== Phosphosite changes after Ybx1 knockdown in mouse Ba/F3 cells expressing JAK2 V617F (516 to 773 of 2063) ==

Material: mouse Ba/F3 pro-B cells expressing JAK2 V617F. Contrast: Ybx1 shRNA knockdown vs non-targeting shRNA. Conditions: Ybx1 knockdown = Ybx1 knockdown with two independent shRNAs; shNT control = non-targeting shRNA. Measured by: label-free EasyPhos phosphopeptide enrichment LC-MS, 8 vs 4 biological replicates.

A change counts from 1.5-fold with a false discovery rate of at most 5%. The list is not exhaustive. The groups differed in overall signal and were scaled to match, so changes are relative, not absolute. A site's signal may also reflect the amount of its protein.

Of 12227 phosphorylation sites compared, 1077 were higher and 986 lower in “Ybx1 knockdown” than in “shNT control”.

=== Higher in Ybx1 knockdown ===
Trip12 S1030 (E3 ubiquitin-protein ligase TRIP12) [G5E870]: 2.5x; Myo19 S896 (Unconventional myosin-XIX) [Q5SV80]: 2.5x; Mybbp1a S1329 (Myb-binding protein 1A) [Q7TPV4]: 2.5x; Vim S51 (Vimentin) [P20152]: 2.5x; Srrm1 S784 (Serine/arginine repetitive matrix protein 1) [Q52KI8]: 2.5x; Rcsd1 S116 (CapZ-interacting protein) [Q3UZA1]: 2.5x; Ddx21 S538 (Nucleolar RNA helicase 2) [Q9JIK5]: 2.5x; Dstn S3 (Destrin) [Q9R0P5]: 2.5x; Rere S675 (Arginine-glutamic acid dipeptide repeats protein) [Q80TZ9]: 2.5x; Dnttip2 S454 and/or S457 (Deoxynucleotidyltransferase terminal-interacting protein 2) [Q8R2M2]: 2.5x; Cdc25b S372 (M-phase inducer phosphatase 2) [P30306]: 2.5x; Pcm1 S1777 (Pericentriolar material 1 protein) [Q9R0L6]: 2.5x; Tnrc18 S917 and/or S921 (Trinucleotide repeat-containing gene 18 protein) [Q80WC3]: 2.5x; Ppp2r5d S80 (Serine/threonine-protein phosphatase 2A 56 kDa regulatory subunit) [Q91V89]: 2.5x; Szrd1 S37 (SUZ RNA-binding domain-containing) [Q6NXN1]: 2.5x; Hnrnpc S246 (Heterogeneous nuclear ribonucleoproteins C1/C2) [Q9Z204]: 2.5x; Phf8 T669 and/or T670 (Histone lysine demethylase PHF8) [Q80TJ7]: 2.5x; Pcnxl4 S956 (Pecanex-like protein 4) [E9QN69]: 2.5x; Spag9 S311 (C-Jun-amino-terminal kinase-interacting protein 4) [Q58A65]: 2.5x; Dop1b S1191 and/or S1192 (Protein DOP1B) [Q3UHQ6]: 2.5x; Pacs1 T44 (Phosphofurin acidic cluster sorting protein 1) [Q8K212]: 2.5x; Zc3h18 S483 (Zinc finger CCCH domain-containing protein 18) [Q0P678]: 2.5x; Add2 S602 (Beta-adducin) [Q9QYB8]: 2.4x; Snx17 S415 (Sorting nexin-17) [Q8BVL3]: 2.4x; Dennd4c S720 (DENN domain-containing protein 4C) [A6H8H2]: 2.4x; Atrx S1906 (Transcriptional regulator ATRX) [Q61687]: 2.4x; Larp4b T520 (La-related protein 4B) [Q6A0A2]: 2.4x; Ilk S232 (Scaffold protein ILK) [O55222]: 2.4x.
Palm T145 (Paralemmin-1) [Q9Z0P4]: 2.4x; Gripap1 S653 (GRIP1-associated protein 1) [Q8VD04]: 2.4x; Ccdc88b S1353 (Coiled-coil domain-containing protein 88B) [Q4QRL3]: 2.4x; Srrm2 S1667 (Serine/arginine repetitive matrix protein 2) [Q8BTI8]: 2.4x; Larp2 S139 [Q8R3F0]: 2.4x; Mki67 T1335 (Proliferation marker protein Ki-67) [E9PVX6]: 2.4x; Stim2 S635 (Stromal interaction molecule 2) [P83093]: 2.4x; Dennd1b T558 (DENN domain-containing protein 1B) [Q3U1T9]: 2.4x; Kmt2b S579 (Histone-lysine N-methyltransferase 2B) [O08550]: 2.4x; Otud5 S177 (OTU domain-containing protein 5) [Q3U2S4]: 2.4x; Atrx S1053 and/or S1056 (Transcriptional regulator ATRX) [Q61687]: 2.4x; Tmcc1 S388 (Transmembrane and coiled-coil domains protein 1) [Q69ZZ6]: 2.4x; Mier1 S121 (Mesoderm induction early response protein 1) [Q5UAK0]: 2.4x; Rpl15 S187 (Large ribosomal subunit protein eL15) [Q9CZM2]: 2.4x; Setd2 S614 (Histone-lysine N-methyltransferase SETD2) [E9Q5F9]: 2.4x; Lmnb2 T12 and/or S15 (Lamin-B2) [P21619]: 2.4x; P2ry1 S352 (P2Y purinoceptor 1) [P49650]: 2.4x; Add1 S427 (Alpha-adducin) [Q9QYC0]: 2.4x; Gpatch1 S6 and/or S8 (G patch domain-containing protein 1) [Q9DBM1]: 2.4x; Bclaf1 S229 (Bcl-2-associated transcription factor 1) [Q8K019]: 2.3x; Dock2 S587 (Dedicator of cytokinesis protein 2) [Q8C3J5]: 2.3x; Bora T504 (Protein aurora borealis) [Q8BS90]: 2.3x; Patl1 S177 (Protein PAT1 homolog 1) [Q3TC46]: 2.3x; Helz S1179 (Probable helicase with zinc finger domain) [Q6DFV5]: 2.3x; Nsfl1c S114 (NSFL1 cofactor p47) [Q9CZ44]: 2.3x; Psd4 S968 (PH and SEC7 domain-containing protein 4) [Q8BLR5]: 2.3x; Mki67 S1342 (Proliferation marker protein Ki-67) [E9PVX6]: 2.3x; Atrx S1908 (Transcriptional regulator ATRX) [Q61687]: 2.3x.
Ehmt2 S1240 (Histone-lysine N-methyltransferase EHMT2) [Q9Z148]: 2.3x; Ptbp1 S437 (Polypyrimidine tract-binding protein 1) [P17225]: 2.3x; Tgs1 T596 (Trimethylguanosine synthase) [Q923W1]: 2.3x; Nup214 T1246 (Nuclear pore complex protein Nup214) [Q80U93]: 2.3x; Nav1 S762 (Neuron navigator 1) [Q8CH77]: 2.3x; Dkc1 S451 (H/ACA ribonucleoprotein complex subunit DKC1) [Q9ESX5]: 2.3x; Pdcd4 S76 (Programmed cell death protein 4) [Q61823]: 2.3x; Srrm2 S1669 (Serine/arginine repetitive matrix protein 2) [Q8BTI8]: 2.3x; Calcoco1 S597 (Calcium-binding and coiled-coil domain-containing protein 1) [Q8CGU1]: 2.3x; Smarcad1 S132 (SWI/SNF-related matrix-associated actin-dependent regulator of chromatin subfamily A containing DEAD/H box 1) [Q04692]: 2.3x; Ap3d1 S754 (AP-3 complex subunit delta-1) [O54774]: 2.3x; Gabpb2 S218 (GA-binding protein subunit beta-2) [P81069]: 2.3x; Mcm3 S732 (DNA replication licensing factor MCM3) [P25206]: 2.3x; Ostm1 S329 (Osteopetrosis-associated transmembrane protein 1) [Q8BGT0]: 2.3x; Eef2k S391 (Eukaryotic elongation factor 2 kinase) [O08796]: 2.3x; Rbm17 S155 (Splicing factor 45) [Q8JZX4]: 2.3x; Fam193b S764 (Protein FAM193B) [Q3U2K0]: 2.3x; Golga4 S73 (Golgin subfamily A member 4) [Q91VW5]: 2.3x; Supt16h S986 (FACT complex subunit SPT16) [Q920B9]: 2.3x; Eef2k S70 (Eukaryotic elongation factor 2 kinase) [O08796]: 2.3x; Mki67 T1766 (Proliferation marker protein Ki-67) [E9PVX6]: 2.3x; Srrm1 S260 (Serine/arginine repetitive matrix protein 1) [Q52KI8]: 2.3x; 8030462N17Rik S69 (Arkadia (RNF111) N-terminal like PKA signaling regulator 2N) [Q0VAW6]: 2.3x; Mki67 S561 (Proliferation marker protein Ki-67) [E9PVX6]: 2.3x; Wiz S1368 (Protein Wiz) [O88286]: 2.2x; Ep400 T944 (E1A-binding protein p400) [Q8CHI8]: 2.2x; Mkrn2 T122 (E3 ubiquitin-protein ligase makorin-2) [Q9ERV1]: 2.2x; Srrm1 S836 (Serine/arginine repetitive matrix protein 1) [Q52KI8]: 2.2x.
Rb1cc1 S652 (RB1-inducible coiled-coil protein 1) [Q9ESK9]: 2.2x; Iws1 S250 (Protein IWS1 homolog) [Q8C1D8]: 2.2x; Clspn S711 (Claspin) [Q80YR7]: 2.2x; Pdzd8 S515 (PDZ domain-containing protein 8) [B9EJ80]: 2.2x; Mrap S94 (Melanocortin-2 receptor accessory protein) [Q9D159]: 2.2x; Acap2 S381 (Arf-GAP with coiled-coil, ANK repeat and PH domain-containing protein 2) [Q6ZQK5]: 2.2x; Mycbp2 S181 and/or S183 (E3 ubiquitin-protein ligase MYCBP2) [Q7TPH6]: 2.2x; Relch S422 (RAB11-binding protein RELCH) [Q148V7]: 2.2x; Bora T346 (Protein aurora borealis) [Q8BS90]: 2.2x; Ranbp10 S369 (Ran-binding protein 10) [Q6VN19]: 2.2x; Atg9a S654 (Autophagy-related protein 9A) [Q68FE2]: 2.2x; Nusap1 S246 and/or T250 (Nucleolar and spindle-associated protein 1) [Q9ERH4]: 2.2x; Ptpn21 S679 (Protein-tyrosine-phosphatase) [Q62136]: 2.2x; Psma3 S250 (Proteasome subunit alpha type-3) [O70435]: 2.2x; Tacc3 S347 (Transforming acidic coiled-coil-containing protein 3) [Q9JJ11]: 2.2x; Fam83d S454 (Protein FAM83D) [Q9D7I8]: 2.2x; Kars1 S592 (Lysine--tRNA ligase) [Q99MN1]: 2.2x; Taf1 S1690 (Transcription initiation factor TFIID subunit 1) [Q80UV9]: 2.2x; Rnf214 S500 (RING finger protein 214) [Q8BFU3]: 2.2x; Ubxn7 S258 (UBX domain-containing protein 7) [Q6P5G6]: 2.2x; Rcsd1 T256 (CapZ-interacting protein) [Q3UZA1]: 2.2x; Hdac1 S423 (Histone deacetylase 1) [O09106]: 2.2x; Pla2g4a S435 (Cytosolic phospholipase A2) [P47713]: 2.2x; Cotl1 S141 (Coactosin-like protein) [Q9CQI6]: 2.2x; Arhgef11 S693 (Rho guanine nucleotide exchange factor 11) [Q68FM7]: 2.2x; Tmpo S67 (Lamina-associated polypeptide 2, isoforms alpha/zeta) [Q61033]: 2.2x; Cnnm4 S679 (Metal transporter CNNM4) [Q69ZF7]: 2.2x; Nipbl S2666 (Nipped-B-like protein) [Q6KCD5]: 2.1x.
Tmpo S361 (Lamina-associated polypeptide 2, isoforms beta/delta/epsilon/gamma) [Q61029]: 2.1x; Iws1 S211 (Protein IWS1 homolog) [Q8C1D8]: 2.1x; Lmtk2 S797 (Serine/threonine-protein kinase LMTK2) [Q3TYD6]: 2.1x; Iws1 S248 (Protein IWS1 homolog) [Q8C1D8]: 2.1x; Taf1 S1693 (Transcription initiation factor TFIID subunit 1) [Q80UV9]: 2.1x; Ubap2l S497 (Ubiquitin-associated protein 2-like) [Q80X50]: 2.1x; Atrx S1232 (Transcriptional regulator ATRX) [Q61687]: 2.1x; Rnps1 S125 (RNA-binding protein with serine-rich domain 1) [Q99M28]: 2.1x; Psip1 S274 (PC4 and SFRS1-interacting protein) [Q99JF8]: 2.1x; Srrm1 S793 (Serine/arginine repetitive matrix protein 1) [Q52KI8]: 2.1x; Dnajc5 S15 (DnaJ homolog subfamily C member 5) [P60904]: 2.1x; Nkapd1 S184 (NKAP domain containing 1) [E9PUQ3]: 2.1x; Ccdc61 S330 (Centrosomal protein CCDC61) [Q3UJV1]: 2.1x; Tmpo T354 (Lamina-associated polypeptide 2, isoforms beta/delta/epsilon/gamma) [Q61029]: 2.1x; Kmt2a S1112 and/or S1116 (Histone-lysine N-methyltransferase 2A) [P55200]: 2.1x; Ubxn7 S266 (UBX domain-containing protein 7) [Q6P5G6]: 2.1x; Mcm2 Y137 (DNA replication licensing factor MCM2) [P97310]: 2.1x.

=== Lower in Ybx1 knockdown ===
Ehmt1 S381 (Histone-lysine N-methyltransferase EHMT1) [Q5DW34]: 2.5x; Tbc1d4 S814 and/or S817 (TBC1 domain family member 4) [Q8BYJ6]: 2.5x; Rere S642 (Arginine-glutamic acid dipeptide repeats protein) [Q80TZ9]: 2.5x; Brd1 T885 (Bromodomain-containing protein 1) [G5E8P1]: 2.5x; Ccp110 S253 (Centriolar coiled-coil protein of 110 kDa) [Q7TSH4]: 2.5x; Riox1 S107 (Ribosomal oxygenase 1) [Q9JJF3]: 2.5x; Tmem185b S333 (Transmembrane protein 185B) [Q8R3R5]: 2.5x; Myo9b S1101 (Unconventional myosin-IXb) [Q9QY06]: 2.5x; Dnajb6 S15 (DnaJ homolog subfamily B member 6) [O54946]: 2.5x; Tp53bp2 S697 (Apoptosis-stimulating of p53 protein 2) [Q8CG79]: 2.5x; Iqgap2 S396 (Ras GTPase-activating-like protein IQGAP2) [Q3UQ44]: 2.5x; Rnf11 S14 (RING finger protein 11) [Q9QYK7]: 2.5x; Rhbdf2 S197 (Inactive rhomboid protein 2) [Q80WQ6]: 2.5x; Dok2 S124 (Docking protein 2) [O70469]: 2.5x.
Anln S180 (Anillin) [Q8K298]: 2.4x; Sympk S1276 (Symplekin) [Q80X82]: 2.4x; Mapk6 S189 (Mitogen-activated protein kinase 6) [Q61532]: 2.4x; Arfgef2 S356 (Brefeldin A-inhibited guanine nucleotide-exchange protein 2) [A2A5R2]: 2.4x; Slc4a7 S89 (Anion exchange protein) [Q8BTY2]: 2.4x; Gpn1 S314 (GPN-loop GTPase 1) [Q8VCE2]: 2.4x; Mdm1 T402 (Nuclear protein MDM1) [Q9D067]: 2.4x; Pikfyve S20 (1-phosphatidylinositol 3-phosphate 5-kinase) [Q9Z1T6]: 2.4x; Clspn S424 (Claspin) [Q80YR7]: 2.4x; Orc1 S258 (Origin recognition complex subunit 1) [Q9Z1N2]: 2.4x; Wdhd1 S851 (WD repeat and HMG-box DNA-binding protein 1) [P59328]: 2.4x; Rnf20 S553 (E3 ubiquitin-protein ligase BRE1A) [Q5DTM8]: 2.4x; Osbpl8 S328 (Oxysterol-binding protein-related protein 8) [B9EJ86]: 2.4x; Tbc1d10b S129 (TBC1 domain family member 10B) [Q8BHL3]: 2.4x.
Rbm14 S280 (RNA-binding protein 14) [Q8C2Q3]: 2.4x; Pik3c2a S261 (Phosphatidylinositol 4-phosphate 3-kinase C2 domain-containing subunit alpha) [Q61194]: 2.4x; Ddx27 S133 (Probable ATP-dependent RNA helicase DDX27) [Q921N6]: 2.4x; Kif16b S1145 (Kinesin-like protein KIF16B) [B1AVY7]: 2.4x; Tcof1 S1242 (Treacle protein) [O08784]: 2.4x; Hars2 S66 (Histidine--tRNA ligase, mitochondrial) [Q99KK9]: 2.4x; Gab2 S622 (GRB2-associated-binding protein 2) [Q9Z1S8]: 2.4x; Mcm8 S623 (DNA helicase MCM8) [Q9CWV1]: 2.4x; Haspin S255 (Serine/threonine-protein kinase haspin) [Q9Z0R0]: 2.4x; Tax1bp1 S313 (Tax1-binding protein 1 homolog) [Q3UKC1]: 2.4x; Smc1a S360 (Structural maintenance of chromosomes protein 1A) [Q9CU62]: 2.4x; Ybx1 S2 (Y-box-binding protein 1) [P62960]: 2.4x; Supt5h T800 (Transcription elongation factor SPT5) [O55201]: 2.4x; Cmtr1 S30 (Cap-specific mRNA (nucleoside-2'-O-)-methyltransferase 1) [Q9DBC3]: 2.4x.
Sptan1 S1031 (Spectrin alpha chain, non-erythrocytic 1) [P16546]: 2.4x; Zfp36l2 S280 (mRNA decay activator protein ZFP36L2) [P23949]: 2.4x; Rps6kb2 S15 (Ribosomal protein S6 kinase beta-2) [Q9Z1M4]: 2.4x; Kat6a S954 (Histone acetyltransferase KAT6A) [Q8BZ21]: 2.4x; Amotl1 S731 (Angiomotin-like protein 1) [Q9D4H4]: 2.4x; Cebpe S188 (CCAAT/enhancer-binding protein epsilon) [Q6PZD9]: 2.3x; Ap3d1 T758 (AP-3 complex subunit delta-1) [O54774]: 2.3x; Ankfy1 S861 (Rabankyrin-5) [Q810B6]: 2.3x; Hemgn S379 (Hemogen) [Q9ERZ0]: 2.3x; Setd1a T1247 (Histone-lysine N-methyltransferase SETD1A) [E9PYH6]: 2.3x; Etv6 S280 (Transcription factor ETV6) [P97360]: 2.3x; Osbpl8 S331 (Oxysterol-binding protein-related protein 8) [B9EJ86]: 2.3x; Rps6kb2 T11 (Ribosomal protein S6 kinase beta-2) [Q9Z1M4]: 2.3x; Btaf1 S223 (B-TFIID TATA-box binding protein associated factor 1) [E9QAE3]: 2.3x.
Nolc1 S696 (Nucleolar and coiled-body phosphoprotein 1) [E9Q5C9]: 2.3x; Hmga1 S9 (High mobility group protein HMG-I/HMG-Y) [P17095]: 2.3x; Wdr77 T5 (Methylosome protein WDR77) [Q99J09]: 2.3x; Cntrl S1355 (Centriolin) [A2AL36]: 2.3x; Gen1 S268 (Flap endonuclease GEN homolog 1) [Q8BMI4]: 2.3x; Zmiz2 S395 (Zinc finger MIZ domain-containing protein 2) [Q8CIE2]: 2.3x; Ppp1r18 S234 (Phostensin) [Q8BQ30]: 2.3x; Sec61a1 S408 (Protein transport protein Sec61 subunit alpha isoform 1) [P61620]: 2.3x; Znf687 S242 (Zinc finger protein 687) [Q9D2D7]: 2.3x; Mark2 S628 (Serine/threonine-protein kinase MARK2) [Q05512]: 2.3x; Etv6 T31 (Transcription factor ETV6) [P97360]: 2.3x; Bcl2l13 S288 (Bcl-2-like protein 13) [P59017]: 2.3x; Orc1 S255 (Origin recognition complex subunit 1) [Q9Z1N2]: 2.3x; Emg1 S16 (Ribosomal RNA small subunit methyltransferase NEP1) [O35130]: 2.3x.
Kif20b S1644 (Kinesin-like protein KIF20B) [Q80WE4]: 2.3x; Rsbn1l T751 (Round spermatid basic protein 1-like) [D3Z0K6]: 2.3x; Sos1 S1153 (Son of sevenless homolog 1) [Q62245]: 2.3x; Mtdh S297 (Protein LYRIC) [Q80WJ7]: 2.3x; Ranbp3 S62 (Ran-binding protein 3) [Q9CT10]: 2.3x; Mknk1 S180 and/or S185 (MAP kinase-interacting serine/threonine-protein kinase 1) [O08605]: 2.3x; Srek1ip1 S94 (Protein SREK1IP1) [Q4V9W2]: 2.3x; Pnisr S211 (Arginine/serine-rich protein PNISR) [A2AJT4]: 2.3x; Utp14a S738 (U3 small nucleolar RNA-associated protein 14 homolog A) [Q640M1]: 2.3x; Clip1 S146 (CAP-Gly domain-containing linker protein 1) [Q922J3]: 2.3x; Rbm33 S1032 (RNA-binding protein 33) [Q9CXK9]: 2.3x; Hectd1 S1350 (E3 ubiquitin-protein ligase HECTD1) [Q69ZR2]: 2.2x; Rbm26 S127 (RNA-binding protein 26) [Q6NZN0]: 2.2x; Ncbp3 S495 (Nuclear cap-binding protein subunit 3) [Q8BZR9]: 2.2x.
Ncoa4 S4 (Nuclear receptor coactivator 4) [Q5U4H9]: 2.2x; Tjp2 S430 (Tight junction protein 2) [Q9Z0U1]: 2.2x; Tmem176b S253 (Transmembrane protein 176B) [Q9R1Q6]: 2.2x; Q9D937 S65 (Uncharacterized protein C11orf98 homolog): 2.2x; Srek1 S486 (Splicing regulatory glutamine/lysine-rich protein 1) [Q8BZX4]: 2.2x; Wiz S1179 (Protein Wiz) [O88286]: 2.2x; Pi4k2a S462 (Phosphatidylinositol 4-kinase type 2-alpha) [Q2TBE6]: 2.2x; Dop1b S719 (Protein DOP1B) [Q3UHQ6]: 2.2x; Pacs2 S424 (Phosphofurin acidic cluster sorting protein 2) [Q3V3Q7]: 2.2x; Atxn2l S109 (Ataxin-2-like protein) [Q7TQH0]: 2.2x; Serinc1 S364 (Serine incorporator 1) [Q9QZI8]: 2.2x; Dhx9 S323 (ATP-dependent RNA helicase A) [O70133]: 2.2x; Zfp36l2 S416 (mRNA decay activator protein ZFP36L2) [P23949]: 2.2x; Mrtfb S66 (Myocardin-related transcription factor B) [P59759]: 2.2x.
Foxn3 S85 (Forkhead box protein N3) [Q499D0]: 2.2x; Pag1 S293 (Phosphoprotein associated with glycosphingolipid-enriched microdomains 1) [Q3U1F9]: 2.2x; Tax1bp1 T131 (Tax1-binding protein 1 homolog) [Q3UKC1]: 2.2x; Arhgap27 S632 (Rho GTPase-activating protein 27) [A2AB59]: 2.2x; Nexn S296 (Nexilin) [Q7TPW1]: 2.2x; Rsf1 S873 [E9Q4Y2]: 2.2x; Usp19 S516 (Ubiquitin carboxyl-terminal hydrolase 19) [Q3UJD6]: 2.2x; Usp24 S2601 (Ubiquitin carboxyl-terminal hydrolase 24) [B1AY13]: 2.2x; Mtmr2 S21 (Phosphatidylinositol-3,5-bisphosphate 3-phosphatase MTMR2) [Q9Z2D1]: 2.2x; Tpr T715 (Nucleoprotein TPR) [F6ZDS4]: 2.2x; Srek1 S465 and/or T468 (Splicing regulatory glutamine/lysine-rich protein 1) [Q8BZX4]: 2.2x; Setd2 T1846 (Histone-lysine N-methyltransferase SETD2) [E9Q5F9]: 2.2x; Fxr2 T413 (Fragile X mental retardation syndrome-related protein 2) [Q9WVR4]: 2.2x; Inpp5e S245 (Phosphatidylinositol polyphosphate 5-phosphatase type IV) [Q9JII1]: 2.2x.
Kti12 S157 (Protein KTI12 homolog) [Q9D1R2]: 2.2x; Pja1 S204 (E3 ubiquitin-protein ligase Praja-1) [O55176]: 2.2x; Epn1 S419 (Epsin-1) [Q80VP1]: 2.2x; Arhgap27 S155 (Rho GTPase-activating protein 27) [A2AB59]: 2.2x; Zmynd8 S450 (Zinc finger, MYND-type containing 8) [Q3UH28]: 2.1x; Pex39 S102 (Peroxisomal biogenesis factor 39) [Q9D727]: 2.1x; Znf318 S239 and/or S246 (Zinc finger protein 318) [Q99PP2]: 2.1x; Ncl S425 (Nucleolin) [P09405]: 2.1x; Mta1 S449 (Metastasis-associated protein MTA1) [Q8K4B0]: 2.1x; Copb2 S860 (Coatomer subunit beta') [O55029]: 2.1x; Rpl35 S42 (Large ribosomal subunit protein uL29) [Q6ZWV7]: 2.1x; Serinc3 S371 (Serine incorporator 3) [Q9QZI9]: 2.1x; Rnmt S100 (mRNA cap guanine-N(7) methyltransferase) [Q9D0L8]: 2.1x; Nf1 S2804 (Neurofibromin) [Q04690]: 2.1x.
Phactr4 S148 (Phosphatase and actin regulator 4) [Q501J7]: 2.1x; Camsap1 S823 (Calmodulin-regulated spectrin-associated protein 1) [A2AHC3]: 2.1x; Klc4 S460 (Kinesin light chain 4) [Q9DBS5]: 2.1x.